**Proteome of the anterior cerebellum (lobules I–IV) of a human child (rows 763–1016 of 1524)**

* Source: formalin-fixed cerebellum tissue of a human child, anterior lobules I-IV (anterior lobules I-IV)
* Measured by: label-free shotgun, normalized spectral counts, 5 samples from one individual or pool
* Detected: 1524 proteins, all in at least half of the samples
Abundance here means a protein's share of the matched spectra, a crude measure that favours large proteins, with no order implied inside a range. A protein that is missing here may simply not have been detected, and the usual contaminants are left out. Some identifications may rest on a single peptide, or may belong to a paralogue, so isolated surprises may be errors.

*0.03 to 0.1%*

| gene name | protein name |
| --- | --- |
| CTNNB1 | Catenin beta-1 |
| DDT | D-dopachrome decarboxylase |
| DDX1 | ATP-dependent RNA helicase DDX1 |
| ENDOD1 | Endonuclease domain-containing 1 protein |
| GRM4 | Metabotropic glutamate receptor 4 |
| HDDC2 | 5'-deoxynucleotidase HDDC2 |
| MAP2K1 | Dual specificity mitogen-activated protein kinase kinase 1 |
| MTSS2 | Protein MTSS 2 |
| NCS1 | Neuronal calcium sensor 1 |
| PDCD6IP | Programmed cell death 6-interacting protein |
| RPL27 | Large ribosomal subunit protein eL27 |
| SERPINE2 | Glia-derived nexin |
| SH3GLB2 | Endophilin-B2 |
| SOD2 | Superoxide dismutase [Mn], mitochondrial |
| SRGAP2 | SLIT-ROBO Rho GTPase-activating protein 2 |
| TCEAL5 | Transcription elongation factor A protein-like 5 |
| TGFBI | Transforming growth factor-beta-induced protein ig-h3 |
| TMEM65 | Transmembrane protein 65 |

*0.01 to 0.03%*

| symbol | protein |
| --- | --- |
| A0A1W2PNV4 | Actin-related protein 2/3 complex subunit 1A |
| A0A3B3IS24 | Protein-serine/threonine phosphatase |
| A0A6Q8PF18 | Tripartite motif-containing protein 2 |
| ABAT | 4-aminobutyrate aminotransferase, mitochondrial |
| ACAT1 | Acetyl-CoA acetyltransferase, mitochondrial |
| ACHE | Acetylcholinesterase |
| ACOT13 | Acyl-coenzyme A thioesterase 13 |
| ACTR1A | Alpha-centractin |
| AGK | Acylglycerol kinase, mitochondrial |
| AKR1A1 | Aldo-keto reductase family 1 member A1 |
| ALDH1L2 | Mitochondrial 10-formyltetrahydrofolate dehydrogenase |
| ANP32B | Acidic leucine-rich nuclear phosphoprotein 32 family member B |
| ANXA11 | Annexin A11 |
| APEH | Acylamino-acid-releasing enzyme |
| API5 | Apoptosis inhibitor 5 |
| APOD | Apolipoprotein D |
| APRT | Adenine phosphoribosyltransferase |
| ARMC1 | Armadillo repeat-containing protein 1 |
| ARSA | Arylsulfatase A |
| ARVCF | Armadillo repeat protein deleted in velo-cardio-facial syndrome |
| ASRGL1 | Isoaspartyl peptidase/L-asparaginase |
| ASTN2 | Astrotactin-2 |
| ATP5F1D | ATP synthase F(1) complex subunit delta, mitochondrial |
| ATP8A1 | Phospholipid-transporting ATPase IA |
| BAIAP2 | Brain-specific angiogenesis inhibitor 1-associated protein 2 |
| BAX | Apoptosis regulator BAX |
| BCL2L13 | Bcl-2-like protein 13 |
| BGN | Biglycan |
| BLVRB | Flavin reductase (NADPH) |
| BRK1 | Protein BRICK1 |
| C11orf68 | UPF0696 protein C11orf68 |
| C1QBP | Complement component 1 Q subcomponent-binding protein, mitochondrial |
| CA1 | Carbonate dehydratase I |
| CA2 | Carbonic anhydrase 2 |
| CA8 | Carbonic anhydrase-related protein |
| CACNA1A | Voltage-dependent P/Q-type calcium channel subunit alpha |
| CARMIL2 | Capping protein, Arp2/3 and myosin-I linker protein 2 |
| CBLN1 | Cerebellin-1 |
| CBR3 | Carbonyl reductase [NADPH] 3 |
| CBSL | Cystathionine beta-synthase-like protein |
| CD47 | Leukocyte surface antigen CD47 |
| CDC37 | Hsp90 co-chaperone Cdc37 |
| CDH10 | Cadherin-10 |
| CHP1 | Calcineurin B homologous protein 1 |
| CLIP2 | CAP-Gly domain-containing linker protein 2 |
| CLSTN1 | Calsyntenin-1 |
| CMAS | N-acylneuraminate cytidylyltransferase |
| CMPK1 | UMP-CMP kinase |
| COL6A2 | Collagen alpha-2(VI) chain |
| COPS4 | COP9 signalosome complex subunit 4 |
| COPS5 | COP9 signalosome complex subunit 5 |
| CPNE3 | Copine-3 |
| CPQ | Carboxypeptidase Q |
| CRKL | Crk-like protein |
| CTBP1 | C-terminal-binding protein 1 |
| CTNNA2 | Catenin alpha-2 |
| CTSB | Cathepsin B |
| CYB5A | Cytochrome b5 |
| DCN | Decorin |
| DLD | Dihydrolipoyl dehydrogenase |
| DNAJB6 | DnaJ homolog subfamily B member 6 |
| DPP10 | Inactive dipeptidyl peptidase 10 |
| DTD1 | D-aminoacyl-tRNA deacylase 1 |
| DYNC1LI2 | Cytoplasmic dynein 1 light intermediate chain 2 |
| DYNLRB1 | Dynein light chain roadblock-type 1 |
| EDF1 | Endothelial differentiation-related factor 1 |
| EEF1D | Elongation factor 1-delta |
| EIF4G1 | Eukaryotic translation initiation factor 4 gamma 1 |
| ELAVL3 | ELAV-like protein 3 |
| EPB41L2 | Band 4.1-like protein 2 |
| EPHX1 | Epoxide hydrolase 1 |
| ERC1 | ELKS/Rab6-interacting/CAST family member 1 |
| ERO1A | ERO1-like protein alpha |
| ERP29 | Endoplasmic reticulum resident protein 29 |
| ESYT1 | Extended synaptotagmin-1 |
| FKBP3 | Peptidyl-prolyl cis-trans isomerase FKBP3 |
| FLNB | Filamin-B |
| FN3KRP | Ketosamine-3-kinase |
| FSCN1 | Fascin |
| GC | Gc-globulin |
| GGT7 | Glutathione hydrolase 7 |
| GIT1 | ARF GTPase-activating protein GIT1 |
| GPD1 | Glycerol-3-phosphate dehydrogenase [NAD(+)], cytoplasmic |
| GPD1L | Glycerol-3-phosphate dehydrogenase 1-like protein |
| GPD2 | Glycerol-3-phosphate dehydrogenase, mitochondrial |
| GPR158 | Metabotropic glycine receptor |
| GPRIN1 | G protein-regulated inducer of neurite outgrowth 1 |
| GRHPR | Glyoxylate reductase/hydroxypyruvate reductase |
| GRID2 | Glutamate receptor ionotropic, delta-2 |
| GSDME | Gasdermin-E |
| GSR | Glutathione reductase, mitochondrial |
| GSS | Glutathione synthetase |
| HAPLN2 | Hyaluronan and proteoglycan link protein 2 |
| HAPLN4 | Hyaluronan and proteoglycan link protein 4 |
| IAH1 | Isoamyl acetate-hydrolyzing esterase 1 homolog |
| IGKV3-20 | Immunoglobulin kappa variable 3-20 |
| IGLC3 | Immunoglobulin lambda constant 3 |
| IPO5 | Importin-5 |
| ITGAV | Integrin alpha-V |
| KHSRP | Far upstream element-binding protein 2 |
| KIF5C | Kinesin-like protein |
| LAMTOR3 | Ragulator complex protein LAMTOR3 |
| LANCL1 | Glutathione S-transferase LANCL1 |
| LGALS3 | Galectin-3 |
| LGALS3BP | Galectin-3-binding protein |
| LGALS7 | Galectin-7 |
| LHPP | Phospholysine phosphohistidine inorganic pyrophosphate phosphatase |
| LRG1 | Leucine-rich alpha-2-glycoprotein |
| LRRC4B | Leucine-rich repeat-containing protein 4B |
| LSM3 | U6 snRNA-associated Sm-like protein LSm3 |
| LSM6 | U6 snRNA-associated Sm-like protein LSm6 |
| LSM8 | U6 snRNA-associated Sm-like protein LSm8 |
| LZIC | Protein LZIC |
| MAGOH | Protein mago nashi homolog |
| MAP2K2 | Dual specificity mitogen-activated protein kinase kinase 2 |
| MAPRE2 | Microtubule-associated protein RP/EB family member 2 |
| MGST3 | Glutathione S-transferase 3, mitochondrial |
| MOG | Myelin-oligodendrocyte glycoprotein |
| MPP3 | MAGUK p55 subfamily member 3 |
| MTHFD1 | C-1-tetrahydrofolate synthase, cytoplasmic |
| MTSS1 | Protein MTSS 1 |
| MYH10 | Myosin-10 |
| MYH9 | Myosin-9 |
| MYO5A | Unconventional myosin-Va |
| MYO6 | Unconventional myosin-6 |
| NADK2 | NAD kinase 2, mitochondrial |
| NARS1 | Asparagine--tRNA ligase, cytoplasmic |
| NAXD | ATP-dependent (S)-NAD(P)H-hydrate dehydratase |
| NAXE | NAD(P)H-hydrate epimerase |
| NCKAP1 | Nck-associated protein 1 |
| NCSTN | Nicastrin |
| NDUFA9 | NADH dehydrogenase [ubiquinone] 1 alpha subcomplex subunit 9, mitochondrial |
| NDUFC2 | NADH dehydrogenase [ubiquinone] 1 subunit C2 |
| NDUFS4 | NADH dehydrogenase [ubiquinone] iron-sulfur protein 4, mitochondrial |
| NDUFV1 | NADH dehydrogenase [ubiquinone] flavoprotein 1, mitochondrial |
| NIPSNAP1 | Protein NipSnap homolog 1 |
| NIPSNAP2 | Protein NipSnap homolog 2 |
| NLGN3 | Neuroligin-3 |
| NOS1 | Nitric oxide synthase |
| NUCB1 | Nucleobindin-1 |
| NUDT16 | U8 snoRNA-decapping enzyme |
| OLA1 | Obg-like ATPase 1 |
| OSBP | Oxysterol-binding protein 1 |
| PA2G4 | Proliferation-associated protein 2G4 |
| PCP4 | Calmodulin regulator protein PCP4 |
| PFAS | Phosphoribosylformylglycinamidine synthase |
| PGM2L1 | Glucose 1,6-bisphosphate synthase |
| PGP | Glycerol-3-phosphate phosphatase |
| PGRMC2 | Membrane-associated progesterone receptor component 2 |
| PLCB3 | 1-phosphatidylinositol 4,5-bisphosphate phosphodiesterase beta-3 |
| PLXNA1 | Plexin-A1 |
| PPP1R9B | Neurabin-2 |
| PRPS2 | Ribose-phosphate pyrophosphokinase 2 |
| PRR36 | Proline-rich protein 36 |
| PRUNE2 | Protein prune homolog 2 |
| PSMB2 | Proteasome subunit beta type-2 |
| PSMB4 | Proteasome subunit beta type-4 |
| PSMB6 | Proteasome subunit beta type-6 |
| PSMD6 | 26S proteasome non-ATPase regulatory subunit 6 |
| PSME2 | Proteasome activator complex subunit 2 |
| PUF60 | 60 kDa poly(U)-binding-splicing factor |
| PURA | Transcriptional activator protein Pur-alpha |
| QNG1 | Queuosine 5'-phosphate N-glycosylase/hydrolase |
| RAB10 | Ras-related protein Rab-10 |
| RAB4B | Ras-related protein Rab-4B |
| RAP2A | Ras-related protein Rap-2a |
| RAP2B | Ras-related protein Rap-2b |
| RBM12 | RNA-binding protein 12 |
| RBP1 | Retinol-binding protein 1 |
| RDH14 | Retinol dehydrogenase 14 |
| REPS1 | RalBP1-associated Eps domain-containing protein 1 |
| RMDN3 | Regulator of microtubule dynamics protein 3 |
| ROBO2 | Roundabout homolog 2 |
| RP2 | Protein XRP2 |
| RPL10A | Large ribosomal subunit protein uL1 |
| RPL22 | Large ribosomal subunit protein eL22 |
| RPL4 | Large ribosomal subunit protein uL4 |
| RPN1 | Dolichyl-diphosphooligosaccharide--protein glycosyltransferase subunit 1 |
| RPS14 | 40S ribosomal protein S14 |
| RPS18 | Small ribosomal subunit protein uS13 |
| RPS2 | Small ribosomal subunit protein uS5 |
| RPS20 | Small ribosomal subunit protein uS10 |
| RPS25 | Small ribosomal subunit protein eS25 |
| RPS28 | Small ribosomal subunit protein eS28 |
| RPS7 | Small ribosomal subunit protein eS7 |
| RTN1 | Reticulon-1 |
| RTRAF | RNA transcription, translation and transport factor protein |
| S100A4 | Protein S100-A4 |
| S100A8 | Protein S100-A8 |
| SCGN | Secretagogin |
| SELENOH | Selenoprotein H |
| SEMA7A | Semaphorin-7A |
| SEPTIN2 | Septin-2 |
| SEPTIN7 | Septin-7 |
| SERPINB9 | Serpin B9 |
| SERPINC1 | Antithrombin-III |
| SET | Protein SET |
| SF3A1 | Splicing factor 3A subunit 1 |
| SGTA | Small glutamine-rich tetratricopeptide repeat-containing protein alpha |
| SH3BGRL | Adapter SH3BGRL |
| SH3BGRL2 | SH3 domain-binding glutamic acid-rich-like protein 2 |
| SHANK2 | SH3 and multiple ankyrin repeat domains protein 2 |
| SIRT2 | NAD-dependent protein deacetylase sirtuin-2 |
| SLC12A5 | Solute carrier family 12 member 5 |
| SLC17A7 | Vesicular glutamate transporter 1 |
| SLC2A14 | Solute carrier family 2, facilitated glucose transporter member 14 |
| SLC44A2 | Choline transporter-like protein 2 |
| SMARCC2 | SWI/SNF complex subunit SMARCC2 |
| SNRPA1 | U2 small nuclear ribonucleoprotein A' |
| SNRPB2 | U2 small nuclear ribonucleoprotein B'' |
| SNRPD3 | Small nuclear ribonucleoprotein Sm D3 |
| SRI | Sorcin |
| SRSF2 | Serine/arginine-rich splicing factor 2 |
| SSR1 | Signal sequence receptor subunit alpha |
| STX12 | Syntaxin-12 |
| SYNCRIP | Heterogeneous nuclear ribonucleoprotein Q |
| SYNJ1 | Synaptojanin-1 |
| TARS1 | Threonine--tRNA ligase 1, cytoplasmic |
| TFAM | Transcription factor A, mitochondrial |
| THRAP3 | Thyroid hormone receptor-associated protein 3 |
| TIMM10 | Mitochondrial import inner membrane translocase subunit Tim10 |
| TIPRL | TIP41-like protein |
| TLN1 | Talin-1 |
| TOM1 | Target of Myb1 membrane trafficking protein |
| TRAP1 | Heat shock protein 75 kDa, mitochondrial |
| TXNRD1 | Thioredoxin reductase 1, cytoplasmic |
| UBE2O | (E3-independent) E2 ubiquitin-conjugating enzyme |
| UBL4A | Ubiquitin-like protein 4A |
| UBTD2 | Ubiquitin domain-containing protein 2 |
| UGP2 | UTP--glucose-1-phosphate uridylyltransferase |
| UQCRFS1 | Cytochrome b-c1 complex subunit Rieske, mitochondrial |
| UQCRQ | Cytochrome b-c1 complex subunit 8 |
| VBP1 | Prefoldin subunit 3 |
| WBP11 | WW domain-binding protein 11 |
| XKR7 | XK-related protein 7 |
| XRCC5 | X-ray repair cross-complementing protein 5 |